== Gly-Leu-Arg ==

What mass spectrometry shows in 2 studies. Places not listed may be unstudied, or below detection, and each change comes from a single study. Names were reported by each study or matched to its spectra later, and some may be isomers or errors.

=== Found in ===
jejunum lumen (Homo sapiens) | 1 study
small intestine lumen (microbial community with Homo sapiens) | 1 study
stool (microbial community with Homo sapiens) | 1 study